== Glucuronosyltransferase (T19H12.9), Caenorhabditis elegans ==

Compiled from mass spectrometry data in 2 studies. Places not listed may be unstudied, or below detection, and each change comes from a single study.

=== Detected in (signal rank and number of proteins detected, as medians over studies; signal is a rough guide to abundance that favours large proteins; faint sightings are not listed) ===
whole body: #2300 of 5800 (2 studies, 2100 to 2500)
L4 larva: #2600 of 6000 (1 study)

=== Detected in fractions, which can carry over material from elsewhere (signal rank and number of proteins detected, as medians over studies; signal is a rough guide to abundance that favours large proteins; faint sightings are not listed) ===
L4 larva, mitochondria: #1200 of 5900 (1 study)